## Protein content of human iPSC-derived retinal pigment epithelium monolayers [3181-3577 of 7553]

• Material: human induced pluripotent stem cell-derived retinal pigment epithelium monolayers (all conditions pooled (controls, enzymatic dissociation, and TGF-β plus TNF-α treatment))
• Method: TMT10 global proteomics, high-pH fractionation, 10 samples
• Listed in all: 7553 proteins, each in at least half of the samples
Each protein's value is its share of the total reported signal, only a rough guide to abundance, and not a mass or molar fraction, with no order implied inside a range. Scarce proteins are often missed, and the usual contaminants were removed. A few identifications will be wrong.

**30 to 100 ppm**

| Gene | Protein id | Name |
| --- | --- | --- |
| AAMP | Q13685 | Angio-associated migratory cell protein |
| ABAT | P80404 | 4-aminobutyrate aminotransferase, mitochondrial |
| ACOT7 | O00154 | Cytosolic acyl coenzyme A thioester hydrolase |
| ACSL3 | O95573 | Fatty acid CoA ligase Acsl3 |
| ADAM10 | O14672 | Disintegrin and metalloproteinase domain-containing protein 10 |
| ADHFE1 | Q8IWW8 | Hydroxyacid-oxoacid transhydrogenase, mitochondrial |
| AFTPH | Q6ULP2 | Aftiphilin |
| AHDC1 | Q5TGY3 | Transcription factor Gibbin |
| ALG1 | Q9BT22 | Chitobiosyldiphosphodolichol beta-mannosyltransferase |
| ALG5 | Q9Y673 | Dolichyl-phosphate beta-glucosyltransferase |
| AMOT | Q4VCS5 | Angiomotin |
| ANGPTL2 | Q9UKU9 | Angiopoietin-related protein 2 |
| ANKHD1 | Q8IWZ3 | Ankyrin repeat and KH domain-containing protein 1 |
| AP2S1 | P53680 | AP-2 complex subunit sigma |
| AQP1 | P29972 | Aquaporin-1 |
| AQR | O60306 | RNA helicase aquarius |
| ARAF | P10398 | Serine/threonine-protein kinase A-Raf |
| ARHGAP23 | Q9P227 | Rho GTPase-activating protein 23 |
| ARIH2 | O95376 | E3 ubiquitin-protein ligase ARIH2 |
| ARK2N | Q96B23 | Protein ARK2N |
| ATAD1 | Q8NBU5 | Outer mitochondrial transmembrane helix translocase |
| ATG7 | O95352 | Ubiquitin-like modifier-activating enzyme ATG7 |
| ATP1B3 | P54709 | Sodium/potassium-transporting ATPase subunit beta-3 |
| ATPAF2 | Q8N5M1 | ATP synthase mitochondrial F1 complex assembly factor 2 |
| BABAM1 | Q9NWV8 | BRISC and BRCA1-A complex member 1 |
| BABAM2 | Q9NXR7 | BRISC and BRCA1-A complex member 2 |
| BAG5 | Q9UL15 | BAG family molecular chaperone regulator 5 |
| BANF1 | O75531 | Barrier-to-autointegration factor |
| BCAR1 | P56945 | Breast cancer anti-estrogen resistance protein 1 |
| BCAS3 | Q9H6U6 | BCAS3 microtubule associated cell migration factor |
| BCCIP | Q9P287 | BRCA2 and CDKN1A-interacting protein |
| BET1 | O15155 | BET1 homolog |
| BIRC6 | Q9NR09 | Dual E2 ubiquitin-conjugating enzyme/E3 ubiquitin-protein ligase BIRC6 |
| BLOC1S5 | Q8TDH9 | Biogenesis of lysosome-related organelles complex 1 subunit 5 |
| BLTP1 | Q2LD37 | Bridge-like lipid transfer protein family member 1 |
| BOLA2 | Q9H3K6 | BolA-like protein 2 |
| BOP1 | Q14137 | Ribosome biogenesis protein BOP1 |
| CALML4 | Q96GE6 | Calmodulin-like protein 4 |
| CARM1 | Q86X55 | Histone-arginine methyltransferase CARM1 |
| CAVIN1 | Q6NZI2 | Caveolae-associated protein 1 |
| CCDC127 | Q96BQ5 | Coiled-coil domain-containing protein 127 |
| CDC16 | Q13042 | Cell division cycle protein 16 homolog |
| CDC23 | Q9UJX2 | Cell division cycle protein 23 homolog |
| CELF1 | Q92879 | CUGBP Elav-like family member 1 |
| CELF2 | O95319 | CUGBP Elav-like family member 2 |
| CENPV | Q7Z7K6 | Centromere protein V |
| CHM | P24386 | Rab proteins geranylgeranyltransferase component A 1 |
| CHMP1A | Q9HD42 | Charged multivesicular body protein 1a |
| CHP1 | Q99653 | Calcineurin B homologous protein 1 |
| CIRBP | Q14011 | Cold-inducible RNA-binding protein |
| CKMT1A | P12532 | Creatine kinase U-type, mitochondrial |
| CLN3 | Q13286 | Battenin |
| CLPP | Q16740 | ATP-dependent Clp protease proteolytic subunit, mitochondrial |
| CNOT9 | Q92600 | CCR4-NOT transcription complex subunit 9 |
| COA7 | Q96BR5 | Cytochrome c oxidase assembly factor 7 |
| COL3A1 | P02461 | Collagen alpha-1(III) chain |
| COL6A1 | P12109 | Collagen alpha-1(VI) chain |
| COMMD3-BMI1 | R4GMX3 | Polycomb complex protein BMI-1 |
| COMMD4 | Q9H0A8 | COMM domain-containing protein 4 |
| COQ9 | O75208 | Ubiquinone biosynthesis protein COQ9, mitochondrial |
| CORO7 | P57737 | Coronin-7 |
| COX7A2 | P14406 | Cytochrome c oxidase subunit 7A2, mitochondrial |
| CPOX | P36551 | Oxygen-dependent coproporphyrinogen-III oxidase, mitochondrial |
| CSRP1 | P21291 | Cysteine and glycine-rich protein 1 |
| CSTF2 | P33240 | Cleavage stimulation factor subunit 2 |
| CTCF | P49711 | Transcriptional repressor CTCF |
| CTDP1 | Q9Y5B0 | RNA polymerase II subunit A C-terminal domain phosphatase |
| CUL4A | Q13619 | Cullin-4A |
| CYB5A | P00167 | Cytochrome b5 |
| CYP20A1 | Q6UW02 | Cytochrome P450 20A1 |
| DAB2IP | Q5VWQ8 | Disabled homolog 2-interacting protein |
| DAPK1 | P53355 | Death-associated protein kinase 1 |
| DCTN4 | Q9UJW0 | Dynactin subunit 4 |
| DHRS4 | Q9BTZ2 | Dehydrogenase/reductase SDR family member 4 |
| DHRS7 | Q9Y394 | Dehydrogenase/reductase SDR family member 7 |
| DLG5 | Q8TDM6 | Disks large homolog 5 |
| DLGAP4 | Q9Y2H0 | Disks large-associated protein 4 |
| DMAC2L | Q99766 | ATP synthase subunit s, mitochondrial |
| DMWD | Q09019 | Dystrophia myotonica WD repeat-containing protein |
| DNAAF5 | Q86Y56 | Dynein axonemal assembly factor 5 |
| DTNBP1 | Q96EV8 | Dysbindin |
| DYNC2H1 | Q8NCM8 | Cytoplasmic dynein 2 heavy chain 1 |
| EHD2 | Q9NZN4 | EH domain-containing protein 2 |
| EMC2 | Q15006 | ER membrane protein complex subunit 2 |
| ENOPH1 | Q9UHY7 | Enolase-phosphatase E1 |
| EP300 | Q09472 | Histone acetyltransferase p300 |
| ERCC2 | P18074 | General transcription and DNA repair factor IIH helicase subunit XPD |
| ERF | P50548 | ETS domain-containing transcription factor ERF |
| ERG28 | Q9UKR5 | Ergosterol biosynthetic protein 28 homolog |
| ERI3 | O43414 | ERI1 exoribonuclease 3 |
| ESYT2 | A0FGR8 | Extended synaptotagmin-2 |
| EXOSC10 | Q01780 | Exosome complex component 10 |
| FAM120C | Q9NX05 | Constitutive coactivator of PPAR-gamma-like protein 2 |
| FAM50A | Q14320 | Protein FAM50A |
| FBXL20 | Q96IG2 | F-box/LRR-repeat protein 20 |
| FBXW9 | Q5XUX1 | F-box/WD repeat-containing protein 9 |
| FIG4 | Q92562 | Polyphosphoinositide phosphatase |
| FKBP8 | Q14318 | Peptidyl-prolyl cis-trans isomerase FKBP8 |
| FLCN | Q8NFG4 | Folliculin |
| FNTA | P49354 | Protein farnesyltransferase/geranylgeranyltransferase type-1 subunit alpha |
| FTL | P02792 | Ferritin light chain |
| GATAD2A | Q86YP4 | Transcriptional repressor p66-alpha |
| GCDH | Q92947 | Glutaryl-CoA dehydrogenase, mitochondrial |
| GGA3 | Q9NZ52 | ADP-ribosylation factor-binding protein GGA3 |
| GLA | P06280 | Alpha-galactosidase A |
| GLDC | P23378 | Glycine dehydrogenase (decarboxylating), mitochondrial |
| GNA11 | P29992 | Guanine nucleotide-binding protein subunit alpha-11 |
| GNAO1 | P09471 | Guanine nucleotide-binding protein G(o) subunit alpha |
| GNB2 | P62879 | Guanine nucleotide-binding protein G(I)/G(S)/G(T) subunit beta-2 |
| GOLPH3 | Q9H4A6 | Golgi phosphoprotein 3 |
| GPR180 | Q86V85 | Integral membrane protein GPR180 |
| GPRC5C | Q9NQ84 | G-protein coupled receptor family C group 5 member C |
| GRIP1 | Q9Y3R0 | Glutamate receptor-interacting protein 1 |
| GRSF1 | Q12849 | G-rich sequence factor 1 |
| GRWD1 | Q9BQ67 | Glutamate-rich WD repeat-containing protein 1 |
| GTPBP1 | O00178 | GTP-binding protein 1 |
| HAT1 | O14929 | Histone acetyltransferase type B catalytic subunit |
| HDAC7 | Q8WUI4 | Histone deacetylase 7 |
| HDHD3 | Q9BSH5 | Haloacid dehalogenase-like hydrolase domain-containing protein 3 |
| HEATR1 | Q9H583 | HEAT repeat-containing protein 1 |
| HEG1 | Q9ULI3 | Protein HEG homolog 1 |
| HELZ | P42694 | Probable helicase with zinc finger domain |
| HERC4 | Q5GLZ8 | Probable E3 ubiquitin-protein ligase HERC4 |
| HEXIM1 | O94992 | Protein HEXIM1 |
| HIP1R | O75146 | Huntingtin-interacting protein 1-related protein |
| HKDC1 | Q2TB90 | Hexokinase HKDC1 |
| HMOX2 | P30519 | Heme oxygenase 2 |
| HPCAL1/HPCA | P37235 | Hippocalcin-like protein 1 |
| HPF1 | Q9NWY4 | Histone PARylation factor 1 |
| HPS1 | Q92902 | BLOC-3 complex member HPS1 |
| HPS5 | Q9UPZ3 | BLOC-2 complex member HPS5 |
| HSBP1 | O75506 | Heat shock factor-binding protein 1 |
| HSD17B7 | P56937 | 3-keto-steroid reductase/17-beta-hydroxysteroid dehydrogenase 7 |
| HTRA2 | O43464 | Serine protease HTRA2, mitochondrial |
| HYPK | Q9NX55 | Huntingtin-interacting protein K |
| IFI16 | Q16666 | Gamma-interferon-inducible protein 16 |
| IFT43 | Q96FT9 | Intraflagellar transport protein 43 homolog |
| IFT74 | Q96LB3 | Intraflagellar transport protein 74 homolog |
| IGSF3 | O75054 | Immunoglobulin superfamily member 3 |
| IGSF9 | Q9P2J2 | Protein turtle homolog A |
| INSR | P06213 | Insulin receptor |
| ISOC1 | Q96CN7 | Isochorismatase domain-containing protein 1 |
| ITCH | Q96J02 | E3 ubiquitin-protein ligase Itchy homolog |
| ITSN2 | Q9NZM3 | Intersectin-2 |
| JUNB | P17275 | Transcription factor JunB |
| KDELR1/KDELR2 | P24390 | ER lumen protein-retaining receptor 1 |
| KDM5B | Q9UGL1 | Lysine-specific demethylase 5B |
| KIAA1191 | Q96A73 | Putative monooxygenase p33MONOX |
| KIF13A | Q9H1H9 | Kinesin-like protein KIF13A |
| KIF3A | Q9Y496 | Kinesin-like protein KIF3A |
| KIFAP3 | Q92845 | Kinesin-associated protein 3 |
| KLC3 | Q6P597 | Kinesin light chain 3 |
| KMT2D | O14686 | Histone-lysine N-methyltransferase 2D |
| KPNA6 | O60684 | Importin subunit alpha-7 |
| KYAT1 | Q16773 | Kynurenine--oxoglutarate transaminase 1 |
| L3HYPDH | Q96EM0 | Trans-3-hydroxy-L-proline dehydratase |
| LANCL1 | O43813 | Glutathione S-transferase LANCL1 |
| LANCL2 | Q9NS86 | LanC-like protein 2 |
| LHPP | Q9H008 | Phospholysine phosphohistidine inorganic pyrophosphate phosphatase |
| LLGL1 | Q15334 | Lethal(2) giant larvae protein homolog 1 |
| LMCD1 | Q9NZU5 | LIM and cysteine-rich domains protein 1 |
| LPIN1 | Q14693 | Phosphatidate phosphatase LPIN1 |
| LRCH2 | Q5VUJ6 | Leucine-rich repeat and calponin homology domain-containing protein 2 |
| LRP2 | P98164 | Low-density lipoprotein receptor-related protein 2 |
| LRRC1 | Q9BTT6 | Leucine-rich repeat-containing protein 1 |
| LRRC40 | Q9H9A6 | Leucine-rich repeat-containing protein 40 |
| LTBP4 | Q8N2S1 | Latent-transforming growth factor beta-binding protein 4 |
| LUC7L | Q9NQ29 | Putative RNA-binding protein Luc7-like 1 |
| LYPLA1 | O75608 | Acyl-protein thioesterase 1 |
| MAF1 | Q9H063 | Repressor of RNA polymerase III transcription MAF1 homolog |
| MAVS | Q7Z434 | Mitochondrial antiviral-signaling protein |
| MCAT | Q8IVS2 | Malonyl-CoA-acyl carrier protein transacylase, mitochondrial |
| MCM7 | P33993 | DNA replication licensing factor MCM7 |
| MCMBP | Q9BTE3 | Mini-chromosome maintenance complex-binding protein |
| MCRIP1 | C9JLW8 | Mapk-regulated corepressor-interacting protein 1 |
| MCTS1 | Q9ULC4 | Malignant T-cell-amplified sequence 1 |
| MDK | P21741 | Midkine |
| MDN1 | Q9NU22 | Midasin |
| MEF2A | Q02078 | Myocyte-specific enhancer factor 2A |
| MFF | Q9GZY8 | Mitochondrial fission factor |
| MGST1 | P10620 | Microsomal glutathione S-transferase 1 |
| MICU1 | Q9BPX6 | Calcium uptake protein 1, mitochondrial |
| MIX23 | Q4VC31 | Protein MIX23 |
| MOB2 | Q70IA6 | MOB kinase activator 2 |
| MOCS3 | O95396 | Adenylyltransferase and sulfurtransferase MOCS3 |
| MORC2 | Q9Y6X9 | ATPase MORC2 |
| MORF4L1 | Q9UBU8 | Mortality factor 4-like protein 1 |
| MOSPD2 | Q8NHP6 | Motile sperm domain-containing protein 2 |
| MRC2 | Q9UBG0 | C-type mannose receptor 2 |
| MRPL11 | Q9Y3B7 | Large ribosomal subunit protein uL11m |
| MRPL38 | Q96DV4 | Large ribosomal subunit protein mL38 |
| MRPL43 | Q8N983 | Large ribosomal subunit protein mL43 |
| MRPL53 | Q96EL3 | Large ribosomal subunit protein mL53 |
| MRPS15 | P82914 | Small ribosomal subunit protein uS15m |
| MRPS23 | Q9Y3D9 | Small ribosomal subunit protein mS23 |
| MRPS30 | Q9NP92 | Large ribosomal subunit protein mL65 |
| MRPS31 | Q92665 | Small ribosomal subunit protein mS31 |
| MRPS35 | P82673 | Small ribosomal subunit protein mS35 |
| MRTO4 | Q9UKD2 | mRNA turnover protein 4 homolog |
| MTIF2 | P46199 | Translation initiation factor IF-2, mitochondrial |
| MTR | Q99707 | Methionine synthase |
| MVD | P53602 | Diphosphomevalonate decarboxylase |
| MYO10 | Q9HD67 | Unconventional myosin-X |
| NADK2 | Q4G0N4 | NAD kinase 2, mitochondrial |
| NAPG | Q99747 | Gamma-soluble NSF attachment protein |
| NBN | O60934 | Nibrin |
| NCAM2 | O15394 | Neural cell adhesion molecule 2 |
| NCBP3 | Q53F19 | Nuclear cap-binding protein subunit 3 |
| NCDN | Q9UBB6 | Neurochondrin |
| NCKIPSD | Q9NZQ3 | NCK-interacting protein with SH3 domain |
| NCOA1 | Q15788 | Nuclear receptor coactivator 1 |
| NCOA3 | Q9Y6Q9 | Nuclear receptor coactivator 3 |
| NDUFB11 | Q9NX14 | NADH dehydrogenase [ubiquinone] 1 beta subcomplex subunit 11, mitochondrial |
| NEK7 | Q8TDX7 | Serine/threonine-protein kinase Nek7 |
| NELFCD | Q8IXH7 | Negative elongation factor C/D |
| NEO1 | Q92859 | Neogenin |
| NFIB | O00712 | Nuclear factor 1 B-type |
| NIPSNAP3A | Q9UFN0 | Protein NipSnap homolog 3A |
| NLN | Q9BYT8 | Neurolysin, mitochondrial |
| NLRP2 | Q9NX02 | NACHT, LRR and PYD domains-containing protein 2 |
| NOG | Q13253 | Noggin |
| NOL4L | Q96MY1 | Nucleolar protein 4-like |
| NOL8 | Q76FK4 | Nucleolar protein 8 |
| NOS1AP | O75052 | Carboxyl-terminal PDZ ligand of neuronal nitric oxide synthase protein |
| NRBP1 | Q9UHY1 | Nuclear receptor-binding protein |
| NT5DC2 | Q9H857 | 5'-nucleotidase domain-containing protein 2 |
| NTMT1 | Q9BV86 | N-terminal Xaa-Pro-Lys N-methyltransferase 1 |
| NUDT16 | Q96DE0 | U8 snoRNA-decapping enzyme |
| NUDT16L1 | Q9BRJ7 | Tudor-interacting repair regulator protein |
| NUMB | P49757 | Protein numb homolog |
| PCF11 | O94913 | Pre-mRNA cleavage complex 2 protein Pcf11 |
| PCP4 | P48539 | Calmodulin regulator protein PCP4 |
| PCYOX1L | Q8NBM8 | Prenylcysteine oxidase 1-like |
| PDPR | Q8NCN5 | Pyruvate dehydrogenase phosphatase regulatory subunit, mitochondrial |
| PGM2L1 | Q6PCE3 | Glucose 1,6-bisphosphate synthase |
| PHC2 | Q8IXK0 | Polyhomeotic-like protein 2 |
| PI4KB | Q9UBF8 | Phosphatidylinositol 4-kinase beta |
| PIP4K2A | P48426 | Phosphatidylinositol 5-phosphate 4-kinase type-2 alpha |
| PISD | Q9UG56 | Phosphatidylserine decarboxylase proenzyme, mitochondrial |
| PLCG1 | P19174 | 1-phosphatidylinositol 4,5-bisphosphate phosphodiesterase gamma-1 |
| PLCH1 | Q4KWH8 | 1-phosphatidylinositol 4,5-bisphosphate phosphodiesterase eta-1 |
| PLOD3 | O60568 | Multifunctional procollagen lysine hydroxylase and glycosyltransferase LH3 |
| PLTP | P55058 | Phospholipid transfer protein |
| PNKP | Q96T60 | Bifunctional polynucleotide phosphatase/kinase |
| PNPLA4 | P41247 | Patatin-like phospholipase domain-containing protein 4 |
| PNPO | Q9NVS9 | Pyridoxine-5'-phosphate oxidase |
| POFUT1 | Q9H488 | GDP-fucose protein O-fucosyltransferase 1 |
| POGLUT1 | Q8NBL1 | Protein O-glucosyltransferase 1 |
| POLR2C | P19387 | DNA-directed RNA polymerase II subunit RPB3 |
| POM121 | Q96HA1 | Nuclear envelope pore membrane protein POM 121 |
| PPIL3 | Q9H2H8 | Peptidyl-prolyl cis-trans isomerase-like 3 |
| PPIL4 | Q8WUA2 | Peptidyl-prolyl cis-trans isomerase-like 4 |
| PPP1R12B | O60237 | Protein phosphatase 1 regulatory subunit 12B |
| PPP1R18 | Q6NYC8 | Phostensin |
| PPP1R8 | Q12972 | Nuclear inhibitor of protein phosphatase 1 |
| PPP3R1 | P63098 | Calcineurin subunit B type 1 |
| PRDM2 | Q13029 | PR domain zinc finger protein 2 |
| PRKCA | P17252 | Protein kinase C alpha type |
| PRKCI | P41743 | Protein kinase C iota type |
| PRKG1 | Q13976 | cGMP-dependent protein kinase 1 |
| PRPSAP1 | Q14558 | Phosphoribosyl pyrophosphate synthase-associated protein 1 |
| PTCD3 | Q96EY7 | Small ribosomal subunit protein mS39 |
| PTPN12 | Q05209 | Tyrosine-protein phosphatase non-receptor type 12 |
| PYCR3 | Q53H96 | Pyrroline-5-carboxylate reductase 3 |
| QTRT1 | Q9BXR0 | Queuine tRNA-ribosyltransferase catalytic subunit 1 |
| RAB34 | Q9BZG1 | Ras-related protein Rab-34 |
| RAB38 | P57729 | Ras-related protein Rab-38 |
| RAB5C | P51148 | Ras-related protein Rab-5C |
| RABEP2 | Q9H5N1 | Rab GTPase-binding effector protein 2 |
| RALA | P11233 | Ras-related protein Ral-A |
| RARS2 | Q5T160 | Probable arginine--tRNA ligase, mitochondrial |
| RAVER1 | Q8IY67 | Ribonucleoprotein PTB-binding 1 |
| RBKS | Q9H477 | Ribokinase |
| RBM5 | P52756 | RNA-binding protein 5 |
| RBMXL1 | Q96E39 | RNA binding motif protein, X-linked-like-1 |
| RDH10 | Q8IZV5 | Retinol dehydrogenase 10 |
| RDH5 | Q92781 | Retinol dehydrogenase 5 |
| REEP6 | Q96HR9 | Receptor expression-enhancing protein 6 |
| RFC1 | P35251 | Replication factor C subunit 1 |
| RICTOR | Q6R327 | Rapamycin-insensitive companion of mTOR |
| RNF113A | O15541 | E3 ubiquitin-protein ligase RNF113A |
| RNPS1 | Q15287 | RNA-binding protein with serine-rich domain 1 |
| ROBO1 | Q9Y6N7 | Roundabout homolog 1 |
| RPL27 | P61353 | Large ribosomal subunit protein eL27 |
| RPS20 | P60866 | Small ribosomal subunit protein uS10 |
| RPS24 | P62847 | Small ribosomal subunit protein eS24 |
| RRAGB | Q5VZM2 | Ras-related GTP-binding protein B |
| RREB1 | Q92766 | Ras-responsive element-binding protein 1 |
| SARAF | Q96BY9 | Store-operated calcium entry-associated regulatory factor |
| SCAF4 | O95104 | SR-related and CTD-associated factor 4 |
| SCAP | Q12770 | Sterol regulatory element-binding protein cleavage-activating protein |
| SCARF2 | Q96GP6 | Scavenger receptor class F member 2 |
| SDF2 | Q99470 | Stromal cell-derived factor 2 |
| SEC23B | Q15437 | Protein transport protein Sec23B |
| SELENOF | O60613 | Selenoprotein F |
| SELENOW | P63302 | Selenoprotein W |
| SEPTIN10 | Q9P0V9 | Septin-10 |
| SESN3 | P58005 | Sestrin-3 |
| SETD7 | Q8WTS6 | Histone-lysine N-methyltransferase SETD7 |
| SETDB1 | Q15047 | Histone-lysine N-methyltransferase SETDB1 |
| SGTB | Q96EQ0 | Small glutamine-rich tetratricopeptide repeat-containing protein beta |
| SH3BP1 | Q9Y3L3 | SH3 domain-binding protein 1 |
| SH3BP5L | Q7L8J4 | SH3 domain-binding protein 5-like |
| SH3PXD2B | A1X283 | SH3 and PX domain-containing protein 2B |
| SIK3 | Q9Y2K2 | Serine/threonine-protein kinase SIK3 |
| SIPA1L3 | O60292 | Signal-induced proliferation-associated 1-like protein 3 |
| SLAIN2 | Q9P270 | SLAIN motif-containing protein 2 |
| SLC25A20 | O43772 | Mitochondrial carnitine/acylcarnitine carrier protein |
| SLC25A22 | Q9H936 | Mitochondrial glutamate carrier 1 |
| SLC30A1 | Q9Y6M5 | Proton-coupled zinc antiporter SLC30A1 |
| SLC4A1AP | Q9BWU0 | Kanadaptin |
| SLC4A4 | Q9Y6R1 | Electrogenic sodium bicarbonate cotransporter 1 |
| SMARCD3 | Q6STE5 | SWI/SNF-related matrix-associated actin-dependent regulator of chromatin subfamily D member 3 |
| SNAP91 | O60641 | Clathrin coat assembly protein AP180 |
| SNX8 | Q9Y5X2 | Sorting nexin-8 |
| SORBS3 | O60504 | Vinexin |
| SOS1 | Q07889 | Son of sevenless homolog 1 |
| SOSTDC1 | Q6X4U4 | Sclerostin domain-containing protein 1 |
| SPATS2L | Q9NUQ6 | SPATS2-like protein |
| SPEN | Q96T58 | Msx2-interacting protein |
| SRGAP1 | Q7Z6B7 | SLIT-ROBO Rho GTPase-activating protein 1 |
| STAG1 | Q8WVM7 | Cohesin subunit SA-1 |
| STAM2 | O75886 | Signal transducing adapter molecule 2 |
| STAMBP | O95630 | STAM-binding protein |
| STK11IP | Q8N1F8 | Serine/threonine-protein kinase 11-interacting protein |
| STOM | P27105 | Stomatin |
| STON2 | Q8WXE9 | Stonin-2 |
| STX16 | O14662 | Syntaxin-16 |
| STX4 | Q12846 | Syntaxin-4 |
| STX5 | Q13190 | Syntaxin-5 |
| STXBP2 | Q15833 | Syntaxin-binding protein 2 |
| SUN1 | O94901 | SUN domain-containing protein 1 |
| TAB2 | Q9NYJ8 | TGF-beta-activated kinase 1 and MAP3K7-binding protein 2 |
| TACO1 | Q9BSH4 | Translational activator of cytochrome c oxidase 1 |
| TAOK1 | Q7L7X3 | Serine/threonine-protein kinase TAO1 |
| TATDN1 | Q6P1N9 | Deoxyribonuclease TATDN1 |
| TBC1D14 | Q9P2M4 | TBC1 domain family member 14 |
| TGFBRAP1 | Q8WUH2 | Transforming growth factor-beta receptor-associated protein 1 |
| THUMPD3 | Q9BV44 | tRNA (guanine(6)-N(2))-methyltransferase THUMP3 |
| TIAL1 | Q01085 | Nucleolysin TIAR |
| TIMM10 | P62072 | Mitochondrial import inner membrane translocase subunit Tim10 |
| TIMP2 | P16035 | Metalloproteinase inhibitor 2 |
| TLE3 | Q04726 | Transducin-like enhancer protein 3 |
| TMCO1 | Q9UM00 | Calcium load-activated calcium channel |
| TMED5 | Q9Y3A6 | Transmembrane emp24 domain-containing protein 5 |
| TMED8 | Q6PL24 | Protein TMED8 |
| TMEM176B | Q3YBM2 | Transmembrane protein 176B |
| TMEM179B | Q7Z7N9 | Transmembrane protein 179B |
| TMEM184B | Q9Y519 | Transmembrane protein 184B |
| TMEM201 | Q5SNT2 | Transmembrane protein 201 |
| TMEM87A | Q8NBN3 | Transmembrane protein 87A |
| TMEM97 | Q5BJF2 | Sigma intracellular receptor 2 |
| TMEM98 | Q9Y2Y6 | Transmembrane protein 98 |
| TNIK | Q9UKE5 | TRAF2 and NCK-interacting protein kinase |
| TOM1L1 | O75674 | TOM1-like protein 1 |
| TOMM40 | O96008 | Mitochondrial import receptor subunit TOM40 homolog |
| TOP2A | P11388 | DNA topoisomerase 2-alpha |
| TRIAP1 | O43715 | TP53-regulated inhibitor of apoptosis 1 |
| TRIM3 | O75382 | Tripartite motif-containing protein 3 |
| TRMT112 | Q9UI30 | Multifunctional methyltransferase subunit TRM112-like protein |
| TRUB1 | Q8WWH5 | Pseudouridylate synthase TRUB1 |
| TSC1 | Q92574 | Hamartin |
| TSPAN6 | O43657 | Tetraspanin-6 |
| TSR1 | Q2NL82 | Pre-rRNA-processing protein TSR1 homolog |
| TTC17 | Q96AE7 | Tetratricopeptide repeat protein 17 |
| TTC39C | Q8N584 | Tetratricopeptide repeat protein 39C |
| TTC5 | Q8N0Z6 | Tetratricopeptide repeat protein 5 |
| TXN2 | Q99757 | Thioredoxin, mitochondrial |
| UAP1 | Q16222 | UDP-N-acetylhexosamine pyrophosphorylase |
| UBE2D3 | P61077 | Ubiquitin-conjugating enzyme E2 D3 |
| UBE2H | P62256 | Ubiquitin-conjugating enzyme E2 H |
| UFC1 | Q9Y3C8 | Ubiquitin-fold modifier-conjugating enzyme 1 |
| UFSP2 | Q9NUQ7 | Ufm1-specific protease 2 |
| UNC13B | O14795 | Protein unc-13 homolog B |
| USF2 | Q15853 | Upstream stimulatory factor 2 |
| USP32 | Q8NFA0 | Ubiquitin carboxyl-terminal hydrolase 32 |
| UTP20 | O75691 | Small subunit processome component 20 homolog |
| VKORC1 | Q9BQB6 | Vitamin K epoxide reductase complex subunit 1 |
| VPS13D | Q5THJ4 | Intermembrane lipid transfer protein VPS13D |
| VPS36 | Q86VN1 | Vacuolar protein-sorting-associated protein 36 |
| WASF3 | Q9UPY6 | Actin-binding protein WASF3 |
| WASH3P/WASH2P/WASHC1 | C4AMC7 | Putative WAS protein family homolog 3 |
| WBP4 | O75554 | WW domain-binding protein 4 |
| WDR19 | Q8NEZ3 | WD repeat-containing protein 19 |
| WDR24 | Q96S15 | GATOR2 complex protein WDR24 |
| WDR59 | Q6PJI9 | GATOR2 complex protein WDR59 |
| XRCC1 | P18887 | DNA repair protein XRCC1 |
| YARS2 | Q9Y2Z4 | Tyrosine--tRNA ligase, mitochondrial |
| YEATS2 | Q9ULM3 | YEATS domain-containing protein 2 |
| ZC3H7A | Q8IWR0 | Zinc finger CCCH domain-containing protein 7A |
| ZMYM2 | Q9UBW7 | Zinc finger MYM-type protein 2 |
| ZMYM3 | Q14202 | Zinc finger MYM-type protein 3 |
| ZNF22 | P17026 | Zinc finger protein 22 |
| ZNF579 | Q8NAF0 | Zinc finger protein 579 |
| ZNF592 | Q92610 | Zinc finger protein 592 |
| ZNF853 | P0CG23 | Zinc finger protein 853 |
| ZZZ3 | Q8IYH5 | ZZ-type zinc finger-containing protein 3 |